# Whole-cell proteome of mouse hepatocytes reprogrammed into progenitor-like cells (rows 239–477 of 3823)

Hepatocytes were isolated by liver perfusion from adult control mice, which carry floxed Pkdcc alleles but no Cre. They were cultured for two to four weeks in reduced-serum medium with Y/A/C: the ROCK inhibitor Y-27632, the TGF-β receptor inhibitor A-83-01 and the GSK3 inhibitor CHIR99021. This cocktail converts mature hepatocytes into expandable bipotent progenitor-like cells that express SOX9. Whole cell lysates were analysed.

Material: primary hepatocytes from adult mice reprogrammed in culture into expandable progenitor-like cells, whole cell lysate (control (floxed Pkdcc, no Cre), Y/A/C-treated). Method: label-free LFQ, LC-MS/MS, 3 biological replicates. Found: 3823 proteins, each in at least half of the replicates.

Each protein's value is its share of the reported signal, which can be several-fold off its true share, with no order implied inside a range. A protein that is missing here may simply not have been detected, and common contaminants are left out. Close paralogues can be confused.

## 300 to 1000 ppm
• Aars1 Alanine--tRNA ligase, cytoplasmic
• Acadm Medium-chain specific acyl-CoA dehydrogenase, mitochondrial
• Acadvl Very long-chain specific acyl-CoA dehydrogenase, mitochondrial
• Acat1 Acetyl-CoA acetyltransferase, mitochondrial
• Acly ATP-citrate synthase
• Acot1 Acyl-coenzyme A thioesterase 1
• Acot9/Acot10 Acyl-coenzyme A thioesterase 9, mitochondrial
• Acsf2 Medium-chain acyl-CoA ligase ACSF2, mitochondrial
• Actr2 Actin-related protein 2
• Actr3 Actin-related protein 3
• Adh5 Alcohol dehydrogenase class-3
• Adk Adenosine kinase
• Aifm1 Apoptosis-inducing factor 1, mitochondrial
• Ak2 Adenylate kinase 2, mitochondrial
• Akr7a2 Aflatoxin B1 aldehyde reductase member 2
• Aldh18a1 Delta-1-pyrroline-5-carboxylate synthase
• Aldh1l2 Mitochondrial 10-formyltetrahydrofolate dehydrogenase
• Aldh4a1 Delta-1-pyrroline-5-carboxylate dehydrogenase, mitochondrial
• Aldh6a1 Methylmalonate-semialdehyde/malonate-semialdehyde dehydrogenase [acylating], mitochondrial
• Aldh7a1 Alpha-aminoadipic semialdehyde dehydrogenase
• Aldh9a1 4-trimethylaminobutyraldehyde dehydrogenase
• Aldob Fructose-bisphosphate aldolase B
• Anp32a Acidic leucine-rich nuclear phosphoprotein 32 family member A
• Ap2b1 AP-2 complex subunit beta
• Arf1/Arf3/Arf2 ADP-ribosylation factor 1
• Arpc1b Actin-related protein 2/3 complex subunit 1B
• Arpc2 Actin-related protein 2/3 complex subunit 2
• Ass1 Argininosuccinate synthase
• Atic Bifunctional purine biosynthesis protein ATIC
• Atp1a1 Sodium/potassium-transporting ATPase subunit alpha-1
• Atp2a2 Sarcoplasmic/endoplasmic reticulum calcium ATPase 2
• Atp6v1a V-type proton ATPase catalytic subunit A
• C1qbp Complement component 1 Q subcomponent-binding protein, mitochondrial
• C3 Complement C3
• Calu Calumenin
• Cand1 Cullin-associated NEDD8-dissociated protein 1
• Capzb F-actin-capping protein subunit beta
• Cars1 Cysteine--tRNA ligase, cytoplasmic
• Cbs Cystathionine beta-synthase
• Cct6a T-complex protein 1 subunit zeta
• Cct7 T-complex protein 1 subunit eta
• Ces1 Liver carboxylesterase 1
• Clic1 Chloride intracellular channel protein 1
• Cnn3 Calponin-3
• Comt Catechol O-methyltransferase
• Copb1 Coatomer subunit beta
• Copg1 Coatomer subunit gamma-1
• Cp Ceruloplasmin
• Cpq Carboxypeptidase Q
• Cryz Quinone oxidoreductase
• Cse1l Exportin-2
• Cstb Cystatin-B
• Ctnna1 Catenin alpha-1
• Ctnnb1 Catenin beta-1
• Ctnnd1 Catenin delta-1
• Ctsz Cathepsin Z
• Cttn Src substrate cortactin
• Cycs Cytochrome c, somatic
• Dars1 Aspartate--tRNA ligase, cytoplasmic
• Ddah1 N(G),N(G)-dimethylarginine dimethylaminohydrolase 1
• Ddx1 ATP-dependent RNA helicase DDX1
• Ddx17 Probable ATP-dependent RNA helicase DDX17
• Ddx39b Spliceosome RNA helicase Ddx39b
• Ddx3x/D1Pas1 ATP-dependent RNA helicase DDX3X
• Decr1 2,4-dienoyl-CoA reductase [(3E)-enoyl-CoA-producing], mitochondrial
• Dhx9 ATP-dependent RNA helicase A
• Dlat Dihydrolipoyllysine-residue acetyltransferase component of pyruvate dehydrogenase complex, mitochondrial
• Dlst Dihydrolipoyllysine-residue succinyltransferase component of 2-oxoglutarate dehydrogenase complex, mitochondrial
• Dpp7 Dipeptidyl peptidase 2
• Dstn Destrin
• Echdc2 Enoyl-CoA hydratase domain-containing protein 2, mitochondrial
• Eci1 Enoyl-CoA delta isomerase 1, mitochondrial
• Eef1b Elongation factor 1-beta
• Eef1d Elongation factor 1-delta
• Eif2s3x/Eif2s3y Eukaryotic translation initiation factor 2 subunit 3, X-linked
• Eif3a Eukaryotic translation initiation factor 3 subunit A
• Eif5a/Eif5a2 Eukaryotic translation initiation factor 5A-1
• Etfdh Electron transfer flavoprotein-ubiquinone oxidoreductase, mitochondrial
• Fabp5 Fatty acid-binding protein 5
• Fbl rRNA 2'-O-methyltransferase fibrillarin
• Fech Ferrochelatase, mitochondrial
• Fh Fumarate hydratase, mitochondrial
• Fth1 Ferritin heavy chain
• Ftl1 Ferritin light chain 1
• Gars1 Glycine--tRNA ligase
• Gclm Glutamate--cysteine ligase regulatory subunit
• Ggh Gamma-glutamyl hydrolase
• Glo1 Lactoylglutathione lyase
• Gm6793 Heterogeneous nuclear ribonucleoprotein A3
• Gnb2 Guanine nucleotide-binding protein G(I)/G(S)/G(T) subunit beta-2
• Got1 Aspartate aminotransferase, cytoplasmic
• Grn Progranulin
• Gsr Glutathione reductase, mitochondrial
• Gsto1 Glutathione S-transferase omega-1
• H1-0 Histone H1.0
• H6pd GDH/6PGL endoplasmic bifunctional protein
• Hadh Hydroxyacyl-coenzyme A dehydrogenase, mitochondrial
• Hdlbp Vigilin
• Hexa Beta-hexosaminidase subunit alpha
• Hnrnpa1 Heterogeneous nuclear ribonucleoprotein A1
• Hnrnpc Heterogeneous nuclear ribonucleoproteins C1/C2
• Hnrnpd Heterogeneous nuclear ribonucleoprotein D0
• Hnrnpf Heterogeneous nuclear ribonucleoprotein F
• Hnrnpl Heterogeneous nuclear ribonucleoprotein L
• Hsd17b10 3-hydroxyacyl-CoA dehydrogenase type-2
• Hsd17b11 Estradiol 17-beta-dehydrogenase 11
• Hspg2 Basement membrane-specific heparan sulfate proteoglycan core protein
• Hyou1 Hypoxia up-regulated protein 1
• Iars1 Isoleucine--tRNA ligase, cytoplasmic
• Iars2 Isoleucine--tRNA ligase, mitochondrial
• Idh3a Isocitrate dehydrogenase [NAD] subunit alpha, mitochondrial
• Idh3b Isocitrate dehydrogenase
• Iqgap1 Ras GTPase-activating-like protein IQGAP1
• Khdrbs1 KH domain-containing, RNA-binding, signal transduction-associated protein 1
• Kpnb1 Importin subunit beta-1
• Krt19 Keratin, type I cytoskeletal 19
• Lamp1 Lysosome-associated membrane glycoprotein 1
• Lamp2 Lysosome-associated membrane glycoprotein 2
• Lap3 Cytosol aminopeptidase
• Lars1 Leucine--tRNA ligase, cytoplasmic
• Lcp1 Plastin-2
• Lpp Lipoma-preferred partner homolog
• Lta4h Leukotriene A-4 hydrolase
• Macroh2a1 Core histone macro-H2A.1
• Man2b2 Epididymis-specific alpha-mannosidase
• Maob Amine oxidase [flavin-containing] B
• Mccc1 Methylcrotonoyl-CoA carboxylase subunit alpha, mitochondrial
• Me1 NADP-dependent malic enzyme
• Mgst1 Microsomal glutathione S-transferase 1
• Mtap S-methyl-5'-thioadenosine phosphorylase
• Mtch2 Mitochondrial carrier homolog 2
• Mvp Major vault protein
• Myh10 Myosin-10
• Myof Myoferlin
• Nedd4 E3 ubiquitin-protein ligase NEDD4
• Nipsnap1 Protein NipSnap homolog 1
• Nono Non-POU domain-containing octamer-binding protein
• Npc2 NPC intracellular cholesterol transporter 2
• Npepps Puromycin-sensitive aminopeptidase
• Nucb1 Nucleobindin-1
• Ogdhl 2-oxoglutarate dehydrogenase-like, mitochondrial
• Oplah 5-oxoprolinase
• Otub1 Ubiquitin thioesterase OTUB1
• Pa2g4 Proliferation-associated protein 2G4
• Pabpc1 Polyadenylate-binding protein 1
• Paics Bifunctional phosphoribosylaminoimidazole carboxylase/phosphoribosylaminoimidazole succinocarboxamide synthetase
• Pcbp1 Poly(rC)-binding protein 1
• Pdcd6ip Programmed cell death 6-interacting protein
• Pdhb Pyruvate dehydrogenase E1 component subunit beta, mitochondrial
• Pdia6 Protein disulfide-isomerase A6
• Pgm1 Phosphoglucomutase-1
• Pgrmc1 Membrane-associated progesterone receptor component 1
• Pitrm1 Presequence protease, mitochondrial
• Pls3 Plastin-3
• Pnp Purine nucleoside phosphorylase
• Ppp2r1a Serine/threonine-protein phosphatase 2A 65 kDa regulatory subunit A alpha isoform
• Prkcsh Glucosidase 2 subunit beta
• Prpf8 Pre-mRNA-processing-splicing factor 8
• Psma1 Proteasome subunit alpha type-1
• Psmc6 26S proteasome regulatory subunit 10B
• Psmd11 26S proteasome non-ATPase regulatory subunit 11
• Psmd2 26S proteasome non-ATPase regulatory subunit 2
• Psme1 Proteasome activator complex subunit 1
• Ptbp1 Polypyrimidine tract-binding protein 1
• Rab1a Ras-related protein Rab-1A
• Rars1 Arginine--tRNA ligase, cytoplasmic
• Rdx Radixin
• Rpl10/Rpl10l Large ribosomal subunit protein uL16
• Rpl11 Large ribosomal subunit protein uL5
• Rpl13 Large ribosomal subunit protein eL13
• Rpl15 Large ribosomal subunit protein eL15
• Rpl17 Large ribosomal subunit protein uL22
• Rpl18 Large ribosomal subunit protein eL18
• Rpl19 Large ribosomal subunit protein eL19
• Rpl23a Large ribosomal subunit protein uL23
• Rpl24 Large ribosomal subunit protein eL24
• Rpl27 Large ribosomal subunit protein eL27
• Rpl27a Large ribosomal subunit protein uL15
• Rpl31 Large ribosomal subunit protein eL31
• Rpl32 Large ribosomal subunit protein eL32
• Rpl8 Large ribosomal subunit protein uL2
• Rplp0 Large ribosomal subunit protein uL10
• Rplp2 Large ribosomal subunit protein P2
• Rpn1 Dolichyl-diphosphooligosaccharide--protein glycosyltransferase subunit 1
• Rpn2 Dolichyl-diphosphooligosaccharide--protein glycosyltransferase subunit 2
• Rps11 Small ribosomal subunit protein uS17
• Rps12 Small ribosomal subunit protein eS12
• Rps13 Small ribosomal subunit protein uS15
• Rps16 Small ribosomal subunit protein uS9
• Rps18 Small ribosomal subunit protein uS13
• Rps19 Small ribosomal subunit protein eS19
• Rps20 Small ribosomal subunit protein uS10
• Rps23 Small ribosomal subunit protein uS12
• Rps25 Small ribosomal subunit protein eS25
• Rps26 Small ribosomal subunit protein eS26
• Rps27a/Ubb/Ubc Ubiquitin-ribosomal protein eS31 fusion protein
• Rps6 Small ribosomal subunit protein eS6
• Rtcb RNA-splicing ligase RtcB homolog
• Rtn4 Reticulon-4
• Scpep1 Retinoid-inducible serine carboxypeptidase
• Sdhb Succinate dehydrogenase [ubiquinone] iron-sulfur subunit, mitochondrial
• Septin11 Septin-11
• Septin7 Septin-7
• Serbp1 SERPINE1 mRNA-binding protein 1
• Serpinb6 Serpin B6
• Set Protein SET
• Sfpq Splicing factor, proline- and glutamine-rich
• Sfxn3 Sideroflexin-3
• Slc25a5 ADP/ATP translocase 2
• Snx3 Sorting nexin-3
• Snx4 Sorting nexin-4
• Sod2 Superoxide dismutase [Mn], mitochondrial
• Spr Sepiapterin reductase
• Sptbn1 Spectrin beta chain, non-erythrocytic 1
• Sqor Sulfide:quinone oxidoreductase, mitochondrial
• St13 Hsc70-interacting protein
• Sucla2 Succinate--CoA ligase [ADP-forming] subunit beta, mitochondrial
• Suclg2 Succinate--CoA ligase [GDP-forming] subunit beta, mitochondrial
• Taldo1 Transaldolase
• Tars1 Threonine--tRNA ligase 1, cytoplasmic
• Tpm1 Tropomyosin alpha-1 chain
• Trap1 Heat shock protein 75 kDa, mitochondrial
• Trim28 Transcription intermediary factor 1-beta
• Tuba4a Tubulin alpha-4A chain
• Txndc5 Thioredoxin domain-containing protein 5
• Ube2n Ubiquitin-conjugating enzyme E2 N
• Ugp2 UTP--glucose-1-phosphate uridylyltransferase
• Ugt1a6 UDP-glucuronosyltransferase 1A6
• Ugt2b34 UDP-glucuronosyltransferase
• Uqcrc1 Cytochrome b-c1 complex subunit 1, mitochondrial
• Vars1 Valine--tRNA ligase
• Vat1 Synaptic vesicle membrane protein VAT-1 homolog
• Vcl Vinculin
• Vdac3 Non-selective voltage-gated ion channel VDAC3
• Vnn1 Pantetheinase
• Vps35 Vacuolar protein sorting-associated protein 35
• Yars1 Tyrosine--tRNA ligase, cytoplasmic
• Ywhab 14-3-3 protein beta/alpha
• Ywhah 14-3-3 protein eta